Title: CHM – Rab proteins geranylgeranyltransferase component A 1, Homo sapiens (entries 1 to 151 of 303)

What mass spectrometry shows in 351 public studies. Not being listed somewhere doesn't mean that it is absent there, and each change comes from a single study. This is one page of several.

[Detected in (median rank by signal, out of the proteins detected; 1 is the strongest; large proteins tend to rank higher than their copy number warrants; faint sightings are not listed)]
NT2-D1 cells; rank 970 of 4800 (1 study)
K029A cells; rank 1500 of 6600 (1 study)
blastocyst; rank 1700 of 5800 (1 study)
cultured breast cell line; rank 1900 of 6900 (1 study)
HCCLM3 cells; rank 1800 of 5800 (1 study)
A549 cells (Homo sapiens with Influenza B virus); rank 1800 of 5300 (1 study)
prefrontal cortex; rank 2400 of 8500 (1 study)
microglia; rank 2300 of 7200 (1 study)
skin fibroblasts; rank 2200 of 5700 (3 studies, 740 to 5100)
MNT-1 cells; rank 2200 of 5800 (2 studies, 1400 to 3000)
LX-2 cells; rank 2500 of 7300 (2 studies, 2300 to 2600)
SW1990 cells; rank 2400 of 7000 (1 study)
SaOS-2 cells; rank 2200 of 5400 (2 studies, 1800 to 2500)
AsPC-1 cells; rank 2200 of 5300 (2 studies, 2100 to 2200)
mammary epithelial and breast cancer cell lines; rank 2000 of 4300 (1 study)
143B cells; rank 2000 of 4500 (1 study)
perirhinal cortex; rank 2100 of 4900 (1 study)
dermal fibroblasts; rank 2600 of 7500 (2 studies, 1300 to 4000)
NCI-H1975 cells; rank 2700 of 7900 (1 study)
placenta barrier model; rank 2600 of 7000 (1 study)
choroid plexus organoids; rank 2500 of 6300 (1 study)
Panc 10.05 cells; rank 2300 of 5500 (1 study)
glioma stem cells; rank 2900 of 8500 (2 studies, 1800 to 4000)
frontal cortex; rank 2400 of 5500 (2 studies, 1900 to 2800)
brain; rank 2500 of 5500 (2 studies, 1300 to 3700)
HFFF2 cells (Homo sapiens with Human betaherpesvirus 5); rank 2800 of 6800 (1 study)
low-grade serous ovarian cancer cells; rank 1900 of 3400 (1 study)
A2780 cells; rank 2900 of 7300 (3 studies, 2700 to 3800)
PC-3 and PC-3M cells; rank 1700 of 2600 (1 study)
CHME3 cells; rank 2100 of 3800 (1 study)
white matter; rank 2900 of 6900 (1 study)
stem cell-derived cerebral organoids; rank 2600 of 5600 (1 study)
GAMG cells; rank 2900 of 7000 (2 studies, 2700 to 3100)
hippocampal graft (Homo sapiens with Mus musculus); rank 3000 of 7600 (1 study)
KM12L4a cells; rank 2700 of 5600 (1 study)
kidney tubular epithelial cells; rank 3400 of 9200 (1 study)
NCI-H2030 cells; rank 2700 of 5600 (2 studies, 2200 to 3200)
Panc-1 cells; rank 2900 of 6600 (5 studies, 1600 to 4400)
tumor pericytes; rank 2700 of 5600 (1 study)
monocyte-derived macrophages; rank 2700 of 5800 (3 studies, 2700 to 4000)
osteoblasts; rank 3000 of 7100 (1 study)
KBM-7 cells; rank 3200 of 7500 (1 study)
kidney cortex; rank 2900 of 6200 (1 study)
Ishikawa cells; rank 3000 of 6800 (1 study)
NIH:OVCAR-3 cells; rank 2600 of 4900 (1 study)
22Rv1 cells; rank 3100 of 7000 (2 studies, 1900 to 4300)
iPSC-derived retinal pigment epithelium; rank 3200 of 7600 (1 study)
LNCaP AI cells; rank 3100 of 6700 (1 study)
A673 cells; rank 3000 of 6300 (1 study)
osteosarcoma cells; rank 3200 of 7100 (1 study)
MEL202 R625G-DEG cells; rank 3400 of 7900 (1 study)
H441 cells; rank 3400 of 7700 (2 studies, 3300 to 3400)
temporal cortex; rank 2700 of 4800 (2 studies, 2600 to 2700)
pancreatic neuroendocrine neoplasm; rank 3200 of 7000 (1 study)
giant cell tumor of bone cells; rank 3200 of 7000 (1 study)
fibroblasts (Homo sapiens with Murine respirovirus); rank 3300 of 7300 (1 study)
SK-OV-3 cells; rank 2700 of 4900 (1 study)
SW480 and SW620 cells; rank 2300 of 3700 (1 study)
cerebral cortex; rank 3000 of 6200 (2 studies, 2800 to 3300)
iPSC-derived microglia; rank 2700 of 4800 (2 studies, 1800 to 3600)
SNU-C5 cells (Homo sapiens with Escherichia coli); rank 3700 of 9100 (1 study)
OECM-1 cells; rank 3200 of 6700 (1 study)
MRC-5 cells; rank 2300 of 3500 (1 study)
COR-L24 cells; rank 3600 of 8500 (1 study)
NB1 cells; rank 3600 of 8300 (2 studies, 2300 to 4900)
THP-1 cells; rank 3100 of 6200 (1 study)
HAP1 cells; rank 3300 of 7100 (8 studies, middle half 3200 to 3600)
bone marrow mesenchymal stem cells; rank 3000 of 5500 (2 studies, 2700 to 3200)
MelJuSo cells; rank 3300 of 6700 (1 study)
HFFF-TERT fibroblasts; rank 3300 of 6900 (2 studies, 3200 to 3500)
fibroblasts (Homo sapiens with human cytomegalovirus); rank 3300 of 6600 (1 study)
substantia nigra; rank 2900 of 5000 (2 studies, 2800 to 2900)
HFFF-TERT fibroblasts (Homo sapiens with Vaccinia virus); rank 3400 of 6900 (2 studies, 3000 to 3800)
embryoid bodies; rank 4000 of 9500 (1 study)
RKO cells; rank 3500 of 7300 (3 studies, 3300 to 4300)
SNU-C5 cells; rank 3700 of 8000 (1 study)
entorhinal cortex; rank 2900 of 4800 (1 study)
Kasumi-1 cells; rank 2700 of 4200 (1 study)
SNU-387 cells; rank 3300 of 6300 (2 studies, 3000 to 3700)
macrophages; rank 2600 of 3900 (1 study)
PC-3 cells; rank 3500 of 6900 (7 studies, 1400 to 4000)
liver; rank 3400 of 6300 (2 studies, 2400 to 4400)
JHOC-5 cells; rank 3000 of 5100 (1 study)
iPSC-derived macrophages; rank 3600 of 7200 (2 studies, 3600 to 3700)
GSC456 glioblastoma stem cells; rank 3600 of 7000 (1 study)
1321N1 cells; rank 4400 of 11000 (1 study)
Calu-3 cells (Homo sapiens with Severe acute respiratory syndrome coronavirus 2); rank 3700 of 7500 (2 studies, 3200 to 4200)
left atrium; rank 3100 of 5300 (1 study)
fibroblasts; rank 3600 of 7000 (4 studies, 660 to 4500)
UM-UC-3 cells; rank 3100 of 5200 (1 study)
OVCAR-3 cells; rank 4000 of 8700 (2 studies, 3600 to 4500)
Flp-In 293 cells; rank 3800 of 7700 (1 study)
SCaBER cells; rank 3200 of 5400 (1 study)
hippocampus; rank 3100 of 5000 (2 studies, 2900 to 3200)
CaOV3 cells; rank 3100 of 5000 (1 study)
1BR3-hTERT cells; rank 3700 of 7400 (1 study)
IGROV1 cells; rank 3100 of 5200 (1 study)
breast tumor; rank 3600 of 6700 (1 study)
sperm; rank 3600 of 6800 (2 studies, 2300 to 4900)
NCI-H292 cells; rank 3400 of 6000 (1 study)
GP2d cells; rank 3500 of 6200 (1 study)
cerebral organoids; rank 3700 of 6900 (2 studies, 3300 to 4000)
U2OS cells; rank 3800 of 7400 (7 studies, 2300 to 4700)
A375 cells; rank 3900 of 8000 (5 studies, 3100 to 5500)
A-498 cells; rank 3800 of 7400 (1 study)
SKOV3-IP1 cells; rank 3500 of 6300 (1 study)
peripheral blood mononuclear cells; rank 3500 of 6300 (3 studies, 2800 to 4000)
HFFF2 cells; rank 3600 of 6700 (1 study)
CA1 region of hippocampus; rank 3300 of 5300 (1 study)
JeKo-1 cells; rank 3300 of 5500 (1 study)
embryonic stem cells; rank 4000 of 8100 (4 studies, 3400 to 4800)
HEK293 cells; rank 3800 of 7200 (20 studies, middle half 3200 to 4600)
H1299 cells; rank 3900 of 7500 (2 studies, 3800 to 4100)
lentoid bodies; rank 4200 of 8700 (1 study)
Hep3B2.1-7 cells; rank 3700 of 6600 (1 study)
SK-MEL-147 cells; rank 4100 of 8000 (1 study)
induced pluripotent stem cells; rank 4100 of 7900 (8 studies, middle half 3700 to 4700)
LM2 cells; rank 4000 of 7400 (1 study)
SH-SY5Y cells; rank 4200 of 8400 (9 studies, middle half 4200 to 4800)
A431 cells; rank 4100 of 7900 (1 study)
HMC3 cells; rank 4200 of 8200 (1 study)
lung; rank 4600 of 9800 (2 studies, 4100 to 5100)
pancreatic islets; rank 3500 of 5800 (2 studies, 3000 to 4100)
OV81.2 cells; rank 4000 of 7200 (1 study)
A549 cells; rank 4000 of 7400 (15 studies, middle half 3800 to 4600)
cultured adipocytes; rank 3600 of 6000 (1 study)
NCI-H1568 cells; rank 3900 of 7200 (1 study)
dermal microvascular endothelial cells; rank 3800 of 6700 (2 studies, 3500 to 4200)
Caco-2 cells; rank 3600 of 6000 (2 studies, 3600 to 3700)
Jurkat cells; rank 4100 of 7500 (5 studies, 3900 to 5100)
OCI-Ly1 cells; rank 4200 of 7900 (1 study)
AML cells; rank 3800 of 6600 (1 study)
MDA-MB-468 cells; rank 4400 of 8800 (2 studies, 3600 to 5100)
HCT116 cells; rank 3900 of 7100 (8 studies, middle half 3100 to 4600)
liver spheroids; rank 3600 of 5900 (1 study)
HFFF-TERT fibroblasts (Homo sapiens with Human betaherpesvirus 5); rank 4200 of 7800 (1 study)
HCT-15 cells; rank 3500 of 5400 (1 study)
SK-MEL-28 cells; rank 5000 of 11000 (1 study)
U-87 MG cells; rank 4100 of 7400 (3 studies, 1200 to 5800)
valve interstitial cells; rank 4200 of 7600 (1 study)
WM239A cells; rank 4000 of 7200 (1 study)
articular chondrocytes; rank 4100 of 7200 (1 study)
BLM cells; rank 4200 of 7700 (1 study)
HEK293T cells; rank 3800 of 6400 (16 studies, middle half 3100 to 4300)
right atrium; rank 3500 of 5300 (1 study)
HUVEC; rank 4500 of 8500 (3 studies, 4300 to 5100)
renal proximal tubular epithelial cells; rank 4200 of 7500 (1 study)
adrenal gland; rank 3900 of 6300 (1 study)
IMR-90 cells; rank 4200 of 7500 (1 study)
HT-1080 cells; rank 4500 of 8500 (2 studies, 4400 to 4600)
renal proximal tubular epithelial cells (Homo sapiens with BK polyomavirus); rank 4300 of 7500 (1 study)